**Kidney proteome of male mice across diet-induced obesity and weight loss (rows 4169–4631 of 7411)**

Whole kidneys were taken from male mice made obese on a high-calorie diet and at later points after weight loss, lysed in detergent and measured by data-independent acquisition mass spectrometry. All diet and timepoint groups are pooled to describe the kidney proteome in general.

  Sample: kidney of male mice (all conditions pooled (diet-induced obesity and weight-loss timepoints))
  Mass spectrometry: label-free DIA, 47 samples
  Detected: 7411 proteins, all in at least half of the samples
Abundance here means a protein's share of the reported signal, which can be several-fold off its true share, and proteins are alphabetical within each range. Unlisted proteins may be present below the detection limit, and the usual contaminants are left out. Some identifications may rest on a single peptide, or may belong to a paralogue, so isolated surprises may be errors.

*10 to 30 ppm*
  Aladin (Aaas)
  Multidrug resistance-associated protein 1 (Abcc1)
  Monoacylglycerol lipase ABHD6 (Abhd6)
  3-ketoacyl-CoA thiolase B, peroxisomal (Acaa1b)
  Arf-GAP with dual PH domain-containing protein 2 (Adap2)
  Adiponectin (Adipoq)
  ATPase family gene 2 protein homolog A (Afg2a)
  A-kinase anchor protein 10, mitochondrial (Akap10)
  Proline-rich AKT1 substrate 1 (Akt1s1)
  Alpha-ketoglutarate-dependent dioxygenase alkB homolog 3 (Alkbh3)
  RNA demethylase ALKBH5 (Alkbh5)
  Ankyrin repeat and MYND domain-containing protein 2 (Ankmy2)
  Ankyrin repeat and SAM domain-containing protein 1A (Anks1a)
  AP-1 complex subunit sigma-3 (Ap1s3)
  AP-3 complex subunit sigma-2 (Ap3s2)
  Apolipoprotein M (Apom)
  DCC-interacting protein 13-beta (Appl2)
  Aquaporin-11 (Aqp11)
  Arfaptin-2 (Arfip2)
  Rho GTPase-activating protein 10 (Arhgap10)
  Rho GTPase-activating protein 5 (Arhgap5)
  E3 ubiquitin-protein ligase ARIH1 (Arih1)
  ADP-ribosylation factor-like protein 6 (Arl6)
  Sarcoplasmic/endoplasmic reticulum calcium ATPase regulator ARLN (Arln)
  Ankyrin repeat and SOCS box protein 9 (Asb9)
  Arginyl-tRNA--protein transferase 1 (Ate1)
  Galactosylgalactosylxylosylprotein 3-beta-glucuronosyltransferase 3 (B3gat3)
  BAG family molecular chaperone regulator 2 (Bag2)
  Brain acid soluble protein 1 (Basp1)
  Tyrosine-protein kinase BAZ1B (Baz1b)
  Breast cancer anti-estrogen resistance protein 1 (Bcar1)
  Carotenoid-cleaving dioxygenase, mitochondrial (Bco2)
  Beclin-1 (Becn1)
  Betaine--homocysteine S-methyltransferase 1 (Bhmt)
  Biogenesis of lysosome-related organelles complex 1 subunit 5 (Bloc1s5)
  BMP-2-inducible protein kinase (Bmp2k)
  Bone morphogenetic protein receptor type-2 (Bmpr2)
  Biorientation of chromosomes in cell division protein 1-like 1 (Bod1l)
  BRCA1-associated protein (Brap)
  Bromodomain-containing protein 4 (Brd4)
  BRI3-binding protein (Bri3bp)
  eIF5-mimic protein 1 (Bzw2)
  Multifunctional protein CAD (Cad)
  Calcium/calmodulin-dependent protein kinase type II subunit gamma (Camk2g)
  Histone-arginine methyltransferase CARM1 (Carm1)
  Cytosolic arginine sensor for mTORC1 subunit 2 (Castor2)
  Cyclin-T2 (Ccnt2)
  Cell division cycle protein 23 homolog (Cdc23)
  Parafibromin (Cdc73)
  Cyclin-dependent kinase 11B (Cdk11b)
  Cilia- and flagella-associated protein 184 (Cfap184)
  Complement factor D (Cfd)
  Calcium homeostasis endoplasmic reticulum protein (Cherp)
  Cytosolic iron-sulfur assembly component 3 (Ciao3)
  CLIP-associating protein 1 (Clasp1)
  CLIP-associating protein 2 (Clasp2)
  CCR4-NOT transcription complex subunit 7 (Cnot7)
  Consortin (Cnst)
  Conserved oligomeric Golgi complex subunit 5 (Cog5)
  Conserved oligomeric Golgi complex subunit 7 (Cog7)
  Casein kinase I isoform gamma-3 (Csnk1g3)
  Chondroitin sulfate proteoglycan 4 (Cspg4)
  Cleavage stimulation factor subunit 3 (Cstf3)
  Cytochrome P450 4F3 (Cyp4f3)
  DDB1- and CUL4-associated factor 7 (Dcaf7)
  DENN domain-containing protein 4C (Dennd4c)
  DmX-like protein 2 (Dmxl2)
  DnaJ homolog subfamily C member 10 (Dnajc10)
  DnaJ homolog subfamily C member 16 (Dnajc16)
  DnaJ homolog subfamily C member 28 (Dnajc28)
  DnaJ homolog subfamily C member 7 (Dnajc7)
  Dedicator of cytokinesis protein 10 (Dock10)
  Dedicator of cytokinesis protein 8 (Dock8)
  Dipeptidyl peptidase 8 (Dpp8)
  tRNA-dihydrouridine(47) synthase [NAD(P)(+)]-like (Dus3l)
  Emopamil-binding protein-like (Ebpl)
  Etoposide-induced protein 2.4 (Ei24)
  Zinc phosphodiesterase ELAC protein 2 (Elac2)
  ELMO domain-containing protein 2 (Elmod2)
  Very long chain fatty acid elongase 7 (Elovl7)
  Echinoderm microtubule-associated protein-like 1 (Eml1)
  Ectonucleoside triphosphate diphosphohydrolase 2 (Entpd2)
  GTPase Era, mitochondrial (Eral1)
  ERI1 exoribonuclease 3 (Eri3)
  Espin (Espn)
  Epithelial splicing regulatory protein 2 (Esrp2)
  Steroid hormone receptor ERR2 (Esrrb)
  Ethanolamine kinase 1 (Etnk1)
  Exosome complex component RRP4 (Exosc2)
  Exosome complex component RRP40 (Exosc3)
  Exosome complex component MTR3 (Exosc6)
  Acyl-CoA 6-desaturase (Fads2)
  Constitutive coactivator of PPAR-gamma-like protein 2 (Fam120c)
  F-box only protein 6 (Fbxo6)
  FERRY endosomal RAB5 effector complex subunit 3 (Ferry3)
  FHF complex subunit HOOK-interacting protein 1B (Fhip1b)
  Choline/ethanolamine transporter FLVCR2 (Flvcr2)
  Protein FMC1 homolog (Fmc1)
  Tyrosine-protein kinase FRK (Frk)
  FYVE and coiled-coil domain-containing protein 1 (Fyco1)
  Gamma-aminobutyric acid receptor-associated protein-like 2 (Gabarapl2)
  UDP-glucose 4-epimerase (Gale)
  Polypeptide N-acetylgalactosaminyltransferase 14 (Galnt14)
  Lysosomal acid glucosylceramidase (Gba1)
  Guanylate-binding protein 2 (Gbp2)
  Glycosylated lysosomal membrane protein (Glmp)
  Guanine nucleotide-binding protein G(z) subunit alpha (Gnaz)
  Bifunctional UDP-N-acetylglucosamine 2-epimerase/N-acetylmannosamine kinase (Gne)
  Guanine nucleotide-binding protein G(I)/G(S)/G(O) subunit gamma-5 (Gng5)
  Glycine N-methyltransferase (Gnmt)
  GPI-anchor transamidase component GPAA1 (Gpaa1)
  Guanylate cyclase activator 2B (Guca2b)
  H-2 class I histocompatibility antigen, Q10 alpha chain (H2-Q10)
  HBS1-like protein (Hbs1l)
  Porphobilinogen deaminase (Hmbs)
  Heme oxygenase 1 (Hmox1)
  Hepatocyte nuclear factor 1-beta (Hnf1b)
  Protein Hook homolog 2 (Hook2)
  Serine protease hepsin (Hpn)
  Hyaluronidase-2 (Hyal2)
  Interferon-activable protein 204 (Ifi204)
  Interferon-induced 35 kDa protein homolog (Ifi35)
  Intraflagellar transport protein 56 (Ift56)
  Inhibitor of carbonic anhydrase (Inhca)
  E3 ubiquitin-protein ligase Itchy (Itch)
  T-cell immunomodulatory protein (Itfg1)
  Integrin beta-5 (Itgb5)
  Integrin beta-8 (Itgb8)
  Junctional adhesion molecule C (Jam3)
  KN motif and ankyrin repeat domain-containing protein 3 (Kank3)
  ER lumen protein-retaining receptor 2 (Kdelr2)
  Dyslexia-associated protein KIAA0319-like protein (Kiaa0319l)
  Kinesin-like protein KIF13A (Kif13a)
  Kinesin-like protein KIF3A (Kif3a)
  Kinectin (Ktn1)
  LEM domain-containing protein 2 (Lemd2)
  Lipoyl synthase, mitochondrial (Lias)
  U6 snRNA-associated Sm-like protein LSm1 (Lsm1)
  Lymphocyte-specific protein 1 (Lsp1)
  Leucine zipper protein 1 (Luzp1)
  Complex III assembly factor LYRM7 (Lyrm7)
  Mitogen-activated protein kinase kinase kinase 7 (Map3k7)
  Mitogen-activated protein kinase 8 (Mapk8)
  Microtubule-associated protein RP/EB family member 3 (Mapre3)
  Tyrosine-protein kinase Mer (Mertk)
  Methionine aminopeptidase 1D, mitochondrial (Metap1d)
  Lysosomal dipeptide transporter MFSD1 (Mfsd1)
  Mitochondrial dynamics protein MID51 (Mief1)
  Misshapen-like kinase 1 (Mink1)
  Target of rapamycin complex subunit LST8 (Mlst8)
  MMS19 nucleotide excision repair protein homolog (Mms19)
  Large ribosomal subunit protein uL30m (Mrpl30)
  Large ribosomal subunit protein mL42 (Mrpl42)
  Large ribosomal subunit protein mL52 (Mrpl52)
  Myotubularin-related protein 10 (Mtmr10)
  Myotubularin-related protein 12 (Mtmr12)
  Phosphatidylinositol-3,5-bisphosphate 3-phosphatase MTMR6 (Mtmr6)
  Methionine synthase (Mtr)
  Peptide chain release factor 1-like, mitochondrial (Mtrf1l)
  Protein MTSS 1 (Mtss1)
  Unconventional myosin-VIIa (Myo7a)
  Marginal zone B- and B1-cell-specific protein (Mzb1)
  Serine/threonine-protein kinase Nek9 (Nek9)
  Merlin (Nf2)
  Nuclear factor of activated T-cells, cytoplasmic 2 (Nfatc2)
  Nuclear factor 1 C-type (Nfic)
  Nuclear factor NF-kappa-B p105 subunit (Nfkb1)
  Nuclear transcription factor Y subunit beta (Nfyb)
  Nuclear transcription factor Y subunit gamma (Nfyc)
  NADPH oxidase 4 (Nox4)
  Nucleoplasmin-3 (Npm3)
  5'-nucleotidase domain-containing protein 1 (Nt5dc1)
  Cancer-related nucleoside-triphosphatase homolog (Ntpcr)
  NEDD8 ultimate buster 1 (Nub1)
  NudC domain-containing protein 3 (Nudcd3)
  Nuclear pore complex protein Nup88 (Nup88)
  Protein O-GlcNAcase (Oga)
  Mimecan (Ogn)
  Olfactory receptor 5P67 (Or5p67)
  Protein OS-9 (Os9)
  Ig lambda-1 chain V region (P01723)
  P2X purinoceptor 4 (P2rx4)
  Membrane progestin receptor gamma (Paqr5)
  Protein-L-isoaspartate O-methyltransferase domain-containing protein 1 (Pcmtd1)
  Retinal rod rhodopsin-sensitive cGMP 3',5'-cyclic phosphodiesterase subunit delta (Pde6d)
  Sister chromatid cohesion protein PDS5 homolog B (Pds5b)
  Proline-, glutamic acid- and leucine-rich protein 1 (Pelp1)
  Protein PET117 homolog, mitochondrial (Pet117)
  Peroxisome biogenesis factor 10 (Pex10)
  Peroxisome assembly protein 12 (Pex12)
  GPI inositol-deacylase (Pgap1)
  Protein-glucosylgalactosylhydroxylysine glucosidase (Pgghg)
  Phosphatidylinositol 3-kinase catalytic subunit type 3 (Pik3c3)
  Phosphatidylinositol 5-phosphate 4-kinase type-2 alpha (Pip4k2a)
  Serine/threonine-protein kinase N1 (Pkn1)
  Urokinase-type plasminogen activator (Plau)
  1-phosphatidylinositol 4,5-bisphosphate phosphodiesterase gamma-1 (Plcg1)
  1-phosphatidylinositol 4,5-bisphosphate phosphodiesterase eta-1 (Plch1)
  Phospholipid phosphatase 1 (Plpp1)
  Phospholipid scramblase 3 (Plscr3)
  GDP-fucose protein O-fucosyltransferase 1 (Pofut1)
  Polymerase delta-interacting protein 3 (Poldip3)
  DNA polymerase subunit gamma-1 (Polg)
  DNA-directed RNA polymerases I, II, and III subunit RPABC1 (Polr2e)
  Phosphopantothenoylcysteine decarboxylase (Ppcdc)
  Peptidyl-prolyl cis-trans isomerase G (Ppig)
  Protein phosphatase 1F (Ppm1f)
  Serine/threonine-protein phosphatase 4 regulatory subunit 1 (Ppp4r1)
  Serine/threonine-protein phosphatase 4 regulatory subunit 3A (Ppp4r3a)
  Serine/threonine-protein phosphatase 6 regulatory subunit 2 (Ppp6r2)
  PRA1 family protein 2 (Praf2)
  cAMP-dependent protein kinase catalytic subunit beta (Prkacb)
  Prolyl-tRNA synthetase associated domain-containing protein 1 (Prorsd1)
  Protein PRRC2A (Prrc2a)
  Prostamide/prostaglandin F synthase (Prxl2b)
  Polypyrimidine tract-binding protein 2 (Ptbp2)
  Tyrosine-protein phosphatase non-receptor type 9 (Ptpn9)
  Receptor-type tyrosine-protein phosphatase C (Ptprc)
  Pumilio homolog 1 (Pum1)
  UPF0688 protein C1orf174 homolog (Q80WR5)
  UPF0235 protein C15orf40 homolog (Q9CRC3)
  Uncharacterized protein C11orf98 homolog (Q9D937)
  Ras-related protein Rab-43 (Rab43)
  Prenylated Rab acceptor protein 1 (Rabac1)
  Double-strand-break repair protein rad21-like protein 1 (Rad21l1)
  Ras-interacting protein 1 (Rasip1)
  RNA-binding protein 10 (Rbm10)
  CAAX prenyl protease 2 (Rce1)
  REST corepressor 1 (Rcor1)
  Receptor expression-enhancing protein 3 (Reep3)
  Lithostathine-1 (Reg1)
  Ral guanine nucleotide dissociation stimulator-like 3 (Rgl3)
  Ribosomal oxygenase 2 (Riox2)
  Ribonuclease 4 (Rnase4)
  E3 ubiquitin-protein ligase RNF185 (Rnf185)
  Replication protein A 32 kDa subunit (Rpa2)
  Ribosome production factor 2 homolog (Rpf2)
  Ribosomal protein S6 kinase alpha-1 (Rps6ka1)
  Regulatory-associated protein of mTOR (Rptor)
  Serum amyloid A-2 protein (Saa2)
  SAYSvFN domain-containing protein 1 (Saysd1)
  Sodium channel protein type 5 subunit alpha (Scn5a)
  Stromal cell-derived factor 2 (Sdf2)
  Stromal cell-derived factor 2-like protein 1 (Sdf2l1)
  Selenoprotein H (Selenoh)
  Ethanolaminephosphotransferase 1 (Selenoi)
  Selenoprotein M (Selenom)
  Semaphorin-4D (Sema4d)
  Plasma protease C1 inhibitor (Serping1)
  Splicing factor 3B subunit 5 (Sf3b5)
  Vesicle transport protein SFT2C (Sft2d3)
  SH2B adapter protein 1 (Sh2b1)
  Nucleotide exchange factor SIL1 (Sil1)
  SLAIN motif-containing protein 2 (Slain2)
  Sialin (Slc17a5)
  Neutral amino acid transporter A (Slc1a4)
  Solute carrier family 23 member 3 (Slc23a3)
  Solute carrier family 25 member 32 (Slc25a32)
  Solute carrier family 26 member 6 (Slc26a6)
  Solute carrier family 2, facilitated glucose transporter member 5 (Slc2a5)
  Proton-coupled zinc antiporter SLC30A1 (Slc30a1)
  Proton-coupled zinc antiporter SLC30A5 (Slc30a5)
  Zinc transporter 7 (Slc30a7)
  Adenosine 3'-phospho 5'-phosphosulfate transporter 1 (Slc35b2)
  Solute carrier family 35 member F2 (Slc35f2)
  Solute carrier family 38 member 10 (Slc38a10)
  Zinc transporter ZIP11 (Slc39a11)
  Sodium/hydrogen exchanger 1 (Slc9a1)
  SWI/SNF-related matrix-associated actin-dependent regulator of chromatin subfamily D member 2 (Smarcd2)
  Sphingomyelin phosphodiesterase 4 (Smpd4)
  Spermine synthase (Sms)
  Clathrin coat assembly protein AP180 (Snap91)
  U1 small nuclear ribonucleoprotein C (Snrpc)
  Nuclear autoantigen Sp-100 (Sp100)
  Sperm-associated antigen 7 (Spag7)
  SPRY domain-containing protein 7 (Spryd7)
  Proto-oncogene tyrosine-protein kinase Src (Src)
  RNA polymerase II subunit A C-terminal domain phosphatase SSU72 (Ssu72)
  Cohesin subunit SA-2 (Stag2)
  Double-stranded RNA-binding protein Staufen homolog 1 (Stau1)
  Serine/threonine-protein kinase 25 (Stk25)
  Serine/threonine-protein kinase 26 (Stk26)
  Syntaxin-16 (Stx16)
  Syntaxin-17 (Stx17)
  Syntaxin-18 (Stx18)
  Syntaxin-2 (Stx2)
  DNA repair protein SWI5 homolog (Swi5)
  Transforming acidic coiled-coil-containing protein 1 (Tacc1)
  Deoxyribonuclease TATDN1 (Tatdn1)
  TBC1 domain family member 20 (Tbc1d20)
  Tubulin-specific chaperone C (Tbcc)
  TBC domain-containing protein kinase-like protein (Tbck)
  Transcription factor 4 (Tcf4)
  Tectonin beta-propeller repeat-containing protein 1 (Tecpr1)
  Tektin-4 (Tekt4)
  Alpha-globin transcription factor CP2 (Tfcp2)
  Thymocyte nuclear protein 1 (Thyn1)
  Fructose-2,6-bisphosphatase TIGAR (Tigar)
  Thymidine kinase 2, mitochondrial (Tk2)
  Transmembrane protein 106A (Tmem106a)
  BOS complex subunit TMEM147 (Tmem147)
  Putative divalent cation/proton antiporter TMEM165 (Tmem165)
  Membralin (Tmem259)
  Transmembrane protein 69 (Tmem69)
  Protein O-mannosyl-transferase TMTC3 (Tmtc3)
  DNA topoisomerase 2-binding protein 1 (Topbp1)
  Torsin-1A (Tor1a)
  EKC/KEOPS complex subunit Tp53rkb (Tp53rkb)
  Taperin (Tprn)
  Tumor necrosis factor receptor type 1-associated DEATH domain protein (Tradd)
  TRAF3-interacting JNK-activating modulator (Traf3ip3)
  TRIO and F-actin-binding protein (Triobp)
  Tubulin beta-6 chain (Tubb6)
  Alpha-taxilin (Txlna)
  Thioredoxin domain-containing protein 15 (Txndc15)
  Thioredoxin domain-containing protein 9 (Txndc9)
  Ubiquitin-associated protein 2-like (Ubap2l)
  NEDD8-conjugating enzyme UBE2F (Ube2f)
  Ubiquitin-conjugating enzyme E2 G2 (Ube2g2)
  Ubiquitin-conjugating enzyme E2 J1 (Ube2j1)
  Ubiquitin-conjugating enzyme E2 R2 (Ube2r2)
  E3 ubiquitin-protein ligase UBR3 (Ubr3)
  Beta-ureidopropionase (Upb1)
  Vesicle-associated membrane protein 4 (Vamp4)
  Protein virilizer homolog (Virma)
  Vacuolar protein sorting-associated protein 11 homolog (Vps11)
  Vacuolar protein sorting-associated protein 37C (Vps37c)
  WD repeat-containing protein 26 (Wdr26)
  WD repeat domain phosphoinositide-interacting protein 2 (Wipi2)
  Serine/threonine-protein kinase WNK1 (Wnk1)
  Pre-mRNA-splicing regulator WTAP (Wtap)
  Pre-mRNA-splicing factor SYF1 (Xab2)
  Protein YIF1A (Yif1a)
  YTH domain-containing family protein 3 (Ythdf3)
  Transcriptional repressor protein YY1 (Yy1)
  Zinc finger and BTB domain-containing protein 20 (Zbtb20)
  Zinc finger CCCH domain-containing protein 18 (Zc3h18)
  Zinc finger protein-like 1 (Zfpl1)
  Zinc finger FYVE domain-containing protein 21 (Zfyve21)
  NFX1-type zinc finger-containing protein 1 (Znfx1)
  Zinc-regulated GTPase metalloprotein activator 1 (Zng1)

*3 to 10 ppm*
  Lysosomal cobalamin transporter ABCD4 (Abcd4)
  Tartrate-resistant acid phosphatase type 5 (Acp5)
  Adhesion G-protein coupled receptor G1 (Adgrg1)
  Protein argonaute-3 (Ago3)
  Adenylate kinase 7 (Ak7)
  ADP-ribosylation factor GTPase-activating protein 3 (Arfgap3)
  Arrestin domain-containing protein 1 (Arrdc1)
  Arf-GAP with SH3 domain, ANK repeat and PH domain-containing protein 2 (Asap2)
  Sodium/potassium-transporting ATPase subunit alpha-4 (Atp1a4)
  BET1 homolog (Bet1)
  BET1-like protein (Bet1l)
  Biogenesis of lysosome-related organelles complex 1 subunit 2 (Bloc1s2)
  Bridge-like lipid transfer protein family member 3B (Bltp3b)
  Calcium/calmodulin-dependent protein kinase type 1 (Camk1)
  Hematopoietic progenitor cell antigen CD34 (Cd34)
  Complement component C1q receptor (Cd93)
  Cyclin-dependent kinase inhibitor 1B (Cdkn1b)
  Centrin-2 (Cetn2)
  COMM domain-containing protein 8 (Commd8)
  COP9 signalosome complex subunit 7b (Cops7b)
  Epithelial discoidin domain-containing receptor 1 (Ddr1)
  DnaJ homolog subfamily B member 2 (Dnajb2)
  DnaJ homolog subfamily C member 8 (Dnajc8)
  Protein DOP1A (Dop1a)
  UDP-N-acetylglucosamine--dolichyl-phosphate N-acetylglucosaminephosphotransferase (Dpagt1)
  Interferon-induced, double-stranded RNA-activated protein kinase (Eif2ak2)
  Protein enabled homolog (Enah)
  Bis(5'-adenosyl)-triphosphatase enpp4 (Enpp4)
  EGF domain-specific O-linked N-acetylglucosamine transferase (Eogt)
  Epsin-3 (Epn3)
  Endoplasmic reticulum-Golgi intermediate compartment protein 2 (Ergic2)
  Ethanolamine-phosphate phospho-lyase (Etnppl)
  Fatty acid desaturase 3 (Fads3)
  F-box/LRR-repeat protein 20 (Fbxl20)
  Fermitin family homolog 3 (Fermt3)
  FYVE, RhoGEF and PH domain-containing protein 4 (Fgd4)
  Protein farnesyltransferase subunit beta (Fntb)
  Glycine cleavage system H protein, mitochondrial (Gcsh)
  Lysophospholipase D GDPD3 (Gdpd3)
  Guanine nucleotide-binding protein G(o) subunit alpha (Gnao1)
  Histone H3.1 (H3c1/H3c2)
  3-keto-steroid reductase/17-beta-hydroxysteroid dehydrogenase 7 (Hsd17b7)
  Insulin-like growth factor 2 mRNA-binding protein 2 (Igf2bp2)
  Insulin-like growth factor-binding protein 3 (Igfbp3)
  Interferon-inducible GTPase 1 (Iigp1)
  NF-kappa-B essential modulator (Ikbkg)
  Importin-9 (Ipo9)
  Ribosomal biogenesis protein LAS1L (Las1l)
  Lipoyl amidotransferase LIPT1, mitochondrial (Lipt1)
  G-protein coupled receptor-associated protein LMBRD2 (Lmbrd2)
  Phosphatidate phosphatase LPIN2 (Lpin2)
  Volume-regulated anion channel subunit LRRC8A (Lrrc8a)
  Lanosterol synthase (Lss)
  Mannose-binding protein A (Mbl1)
  Protein-L-histidine N-pros-methyltransferase (Mettl9)
  Major facilitator superfamily domain-containing protein 4A (Mfsd4a)
  [F-actin]-monooxygenase MICAL3 (Mical3)
  Multimerin-2 (Mmrn2)
  Myeloid cell nuclear differentiation antigen-like protein (Mndal)
  2-acylglycerol O-acyltransferase 2 (Mogat2)
  Large ribosomal subunit protein mL63 (Mrpl57)
  Phosphatidylinositol-3,5-bisphosphate 3-phosphatase MTMR14 (Mtmr14)
  E3 ubiquitin-protein ligase MYCBP2 (Mycbp2)
  Nuclear cap-binding protein subunit 3 (Ncbp3)
  Ephexin-1 (Ngef)
  Na(+)/H(+) exchange regulatory cofactor NHE-RF4 (Nherf4)
  NHS-like protein 2 (Nhsl2)
  Nitric oxide-associated protein 1 (Noa1)
  Nucleolar protein 16 (Nop16)
  Cytosolic Fe-S cluster assembly factor NUBP2 (Nubp2)
  Ig kappa chain V-V region L6 (P01638)
  Ig lambda-1 chain C region (P01843)
  Ig heavy chain V region 6.96 (P18528)
  Protein mono-ADP-ribosyltransferase PARP3 (Parp3)
  Prenylcysteine oxidase 1-like (Pcyox1l)
  cGMP-dependent 3',5'-cyclic phosphodiesterase (Pde2a)
  Plasmanylethanolamine desaturase 1 (Peds1)
  Phosphorylase b kinase regulatory subunit beta (Phkb)
  Phosphatidylinositol N-acetylglucosaminyltransferase subunit Q (Pigq)
  1-phosphatidylinositol 4,5-bisphosphate phosphodiesterase gamma-2 (Plcg2)
  Proline-rich protein 5 (Prr5)
  L-seryl-tRNA(Sec) kinase (Pstk)
  Pentatricopeptide repeat-containing protein 2, mitochondrial (Ptcd2)
  Rab GTPase-binding effector protein 2 (Rabep2)
  RNA-binding protein 26 (Rbm26)
  Regulator of G-protein signaling 11 (Rgs11)
  E3 ubiquitin-protein ligase RNF13 (Rnf13)
  Ribulose-phosphate 3-epimerase (Rpe)
  Regulation of nuclear pre-mRNA domain-containing protein 1A (Rprd1a)
  RWD domain-containing protein 4 (Rwdd4)
  Succinate dehydrogenase assembly factor 4, mitochondrial (Sdhaf4)
  Serine protease inhibitor A3A (Serpina3a)
  Sestrin-2 (Sesn2)
  Sigma non-opioid intracellular receptor 1 (Sigmar1)
  Zinc transporter SLC39A7 (Slc39a7)
  Solute carrier organic anion transporter family member 2A1 (Slco2a1)
  SAFB-like transcription modulator (Sltm)
  Mothers against decapentaplegic homolog 3 (Smad3)
  Guanine nucleotide exchange protein SMCR8 (Smcr8)
  Alpha-synuclein (Snca)
  Steroid receptor RNA activator 1 (Sra1)
  Sulfiredoxin-1 (Srxn1)
  Stonin-2 (Ston2)
  Striatin (Strn)
  Formylglycine-generating enzyme (Sumf1)
  Protein TANC1 (Tanc1)
  Transducin beta-like protein 2 (Tbl2)
  Tudor domain-containing protein 6 (Tdrd6)
  Threonine synthase-like 1 (Thnsl1)
  Transmembrane emp24 domain-containing protein 3 (Tmed3)
  Novel acetylcholine receptor chaperone (Tmem35a)
  Tripartite motif-containing protein 2 (Trim2)
  Ubiquitin-conjugating enzyme E2 A (Ube2a)
  Ubiquitin-conjugating enzyme E2 D1 (Ube2d1)
  Ubiquitin-protein ligase E3C (Ube3c)
  Ubiquitin-related modifier 1 (Urm1)
  Vesicle transport protein USE1 (Use1)
  Ubiquitin carboxyl-terminal hydrolase 12 (Usp12)
  Vang-like protein 1 (Vangl1)
  von Willebrand factor (Vwf)
  Zinc finger CCCH domain-containing protein 15 (Zc3h15)
  Zinc finger protein 185 (Znf185)